**Human M2a versus M1 macrophages grown on a type I collagen-coated surface**

Blood-derived human macrophages were polarized toward M2a, an alternative state conventionally driven by interleukin-4 or interleukin-13, or toward M1 with interferon gamma and lipopolysaccharide. Both were grown flat on a type I collagen-coated surface, and whole-cell proteins were compared by label-free mass spectrometry.

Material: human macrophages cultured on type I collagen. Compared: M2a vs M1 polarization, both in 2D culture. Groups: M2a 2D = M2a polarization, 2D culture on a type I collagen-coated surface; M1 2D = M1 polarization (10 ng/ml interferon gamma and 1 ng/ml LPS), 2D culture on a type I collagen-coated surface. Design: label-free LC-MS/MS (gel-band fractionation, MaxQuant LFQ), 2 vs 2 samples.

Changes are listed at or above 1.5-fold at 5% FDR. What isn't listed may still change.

Of 2730 proteins compared, 65 were higher and 97 lower in “M2a 2D” than in “M1 2D”.

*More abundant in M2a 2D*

| Gene name | Factor | Consistent replicates |
| --- | --- | --- |
| ACE | 130-fold | 2/2 |
| FN1 | 72-fold | 2/2 |
| CD209 | 40-fold | 2/2 |
| ALOX15 | 36-fold | 2/2 |
| MAOA | 22-fold | 2/2 |
| NDUFA4 | 15-fold | 2/2 |
| FABP3 | 13-fold | 2/2 |
| B2R6V9 | 11-fold | 2/2 |
| ACP5 | 9.9-fold | 2/2 |
| CD276 | 8.8-fold | 2/2 |
| S100A10 | 5.9-fold | 2/2 |
| MRC1 | 5.2-fold | 2/2 |
| CTSC | 5.2-fold | 2/2 |
| TFRC | 4.9-fold | 2/2 |
| SUMF2 | 4.8-fold | 2/2 |
| SLIRP | 4.8-fold | 2/2 |
| EPB41L2 | 4.3-fold | 2/2 |
| DENND4C | 4-fold | 2/2 |
| HS2ST1 | 3.9-fold | 2/2 |
| LIPA | 3.7-fold | 2/2 |
| HSPH1 | 3.7-fold | 2/2 |
| GATM | 3.7-fold | 2/2 |
| KMO | 3.4-fold | 2/2 |
| CARD9 | 3.4-fold | 2/2 |
| FCGRT | 3.4-fold | 2/2 |
| COX5A | 3.3-fold | 2/2 |
| TMX2 | 3.3-fold | 2/2 |
| TGM2 | 3.3-fold | 2/2 |
| ELOC | 3.2-fold | 2/2 |
| FKBP1A | 3.2-fold | 2/2 |
| EVL | 3.1-fold | 2/2 |
| SCIMP | 3.1-fold | 2/2 |
| PTGS1 | 3-fold | 2/2 |
| MAN2B1 | 3-fold | 2/2 |
| MRPS34 | 3-fold | 2/2 |
| ACOT7 | 3-fold | 2/2 |
| CD36 | 2.9-fold | 2/2 |
| SEL1L | 2.9-fold | 2/2 |
| PPT1 | 2.8-fold | 2/2 |
| CA2 | 2.8-fold | 2/2 |
| FABP4 | 2.8-fold | 2/2 |
| NAGLU | 2.8-fold | 2/2 |
| MRPS33 | 2.7-fold | 2/2 |
| HLA-DQB1 | 2.7-fold | 2/2 |
| CD63 | 2.7-fold | 2/2 |
| SOAT1 | 2.6-fold | 2/2 |
| LRPAP1 | 2.6-fold | 2/2 |
| GUSB | 2.6-fold | 2/2 |
| FGR | 2.5-fold | 2/2 |
| CD84 | 2.5-fold | 2/2 |
| LONP1 | 2.4-fold | 2/2 |
| RPLP2 | 2.3-fold | 2/2 |
| PITRM1 | 2.3-fold | 2/2 |
| HMOX1 | 2.3-fold | 2/2 |
| PSAP | 2.3-fold | 2/2 |
| LGMN | 2.2-fold | 2/2 |
| AP2A2 | 2.1-fold | 2/2 |
| C1QC | 2.1-fold | 2/2 |
| ITGAM | 2.1-fold | 2/2 |
| FBP1 | 2.1-fold | 2/2 |
| AHCY | 2-fold | 2/2 |
| FUCA1 | 1.9-fold | 2/2 |
| ANXA11 | 1.9-fold | 2/2 |
| HLA-DRB1 | 1.9-fold | 2/2 |
| HSP90B1 | 1.9-fold | 2/2 |

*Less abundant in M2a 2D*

| Gene | Factor | Consistent replicates |
| --- | --- | --- |
| GBP5 | 330-fold | 2/2 |
| IDO1 | 330-fold | 2/2 |
| Q5D1D5 | 82-fold | 2/2 |
| LRRK2 | 73-fold | 2/2 |
| MX1 | 61-fold | 2/2 |
| CD38 | 39-fold | 2/2 |
| CMPK2 | 15-fold | 2/2 |
| MMP9 | 12-fold | 2/2 |
| GBP2 | 12-fold | 2/2 |
| RIGI | 10-fold | 2/2 |
| TLR2 | 10-fold | 2/2 |
| VSIG4 | 9.6-fold | 2/2 |
| PSTPIP2 | 8.4-fold | 2/2 |
| STAT1 | 7.7-fold | 2/2 |
| OAS2 | 7.3-fold | 2/2 |
| PML | 7.3-fold | 2/2 |
| GIMAP5 | 7.2-fold | 2/2 |
| OAS3 | 7.1-fold | 2/2 |
| SAMD9L | 6.7-fold | 2/2 |
| APOL2 | 6.6-fold | 2/2 |
| MX2 | 6.5-fold | 2/2 |
| CD274 | 6.3-fold | 2/2 |
| TAP2 | 6.3-fold | 2/2 |
| ITGAL | 6.1-fold | 2/2 |
| TAP1 | 5.7-fold | 2/2 |
| GIMAP8 | 5.6-fold | 2/2 |
| NFKB2 | 5.5-fold | 2/2 |
| STOM | 5.5-fold | 2/2 |
| SIGLEC10 | 5.4-fold | 2/2 |
| WARS1 | 5.4-fold | 2/2 |
| GBP4 | 5-fold | 2/2 |
| CD48 | 5-fold | 2/2 |
| DDX60 | 4.7-fold | 2/2 |
| LILRB4 | 4.6-fold | 2/2 |
| SIPA1L1 | 4.5-fold | 2/2 |
| GLUL | 4.4-fold | 2/2 |
| RELB | 4.3-fold | 2/2 |
| PLAUR | 4.2-fold | 2/2 |
| CD40 | 4-fold | 2/2 |
| AGTRAP | 4-fold | 2/2 |
| GK/GK3 | 3.9-fold | 2/2 |
| APOL3 | 3.9-fold | 2/2 |
| NCF1/NCF1C/NCF1B | 3.9-fold | 2/2 |
| TAPBP | 3.9-fold | 2/2 |
| PLSCR1 | 3.9-fold | 2/2 |
| NUB1 | 3.9-fold | 2/2 |
| PSMB9 | 3.8-fold | 2/2 |
| SAMD9 | 3.7-fold | 2/2 |
| HK2 | 3.6-fold | 2/2 |
| PPA1 | 3.6-fold | 2/2 |
| DTX3L | 3.6-fold | 2/2 |
| HEL-213 | 3.5-fold | 2/2 |
| TNFAIP2 | 3.4-fold | 2/2 |
| AKAP13 | 3.2-fold | 2/2 |
| UBE2L6 | 3.2-fold | 2/2 |
| RNF213 | 3.2-fold | 2/2 |
| PTPN1 | 3.1-fold | 2/2 |
| C4A | 3.1-fold | 2/2 |
| CD14 | 3.1-fold | 2/2 |
| NR3C1 | 3.1-fold | 2/2 |
| RAB13 | 3.1-fold | 2/2 |
| ACSL1 | 3.1-fold | 2/2 |
| RFTN1 | 3.1-fold | 2/2 |
| HEL-214 | 3-fold | 2/2 |
| GIMAP1 | 3-fold | 2/2 |
| NADK | 3-fold | 2/2 |
| NAMPT | 3-fold | 2/2 |
| FTH1 | 3-fold | 2/2 |
| HLA-B | 3-fold | 2/2 |
| ATP5ME | 2.9-fold | 2/2 |
| LYZ | 2.9-fold | 2/2 |
| PILRA | 2.9-fold | 2/2 |
| IGL@ | 2.9-fold | 2/2 |
| NMES1 | 2.8-fold | 2/2 |
| NIBAN1 | 2.8-fold | 2/2 |
| CYRIA | 2.8-fold | 2/2 |
| IL4I1 | 2.8-fold | 2/2 |
| FYB1 | 2.8-fold | 2/2 |
| LAP3 | 2.7-fold | 2/2 |
| PSME2 | 2.7-fold | 2/2 |
| NDRG1 | 2.7-fold | 2/2 |
| GTPBP1 | 2.7-fold | 2/2 |
| HLA-A | 2.7-fold | 2/2 |
| CASP1 | 2.6-fold | 2/2 |
| PRKCD | 2.6-fold | 2/2 |
| SERPINB9 | 2.5-fold | 2/2 |
| CLIC4 | 2.5-fold | 2/2 |
| DOCK4 | 2.5-fold | 2/2 |
| EPB41L3 | 2.4-fold | 2/2 |
| ALDH2 | 2.4-fold | 2/2 |
| HLA-C | 2.4-fold | 2/2 |
| CD44 | 2.3-fold | 2/2 |
| TYMP | 2.3-fold | 2/2 |
| DOCK8 | 2.3-fold | 2/2 |
| EHD1 | 2.1-fold | 2/2 |
| KYNU | 2.1-fold | 2/2 |
| PSME1 | 2-fold | 2/2 |

Proteins higher in M2a include classic alternative-activation markers such as CD209 (DC-SIGN), mannose receptor MRC1, ALOX15, factor XIII A and fibronectin. Those lower are dominated by the interferon response of M1 cells: GBP1, GBP2, GBP5, IDO1, MX1, MX2, OAS2, OAS3, STAT1, TAP1/TAP2 and PD-L1. The largest folds involve proteins near the detection limit on one side, so their exact size is uncertain, and only two donors were sampled.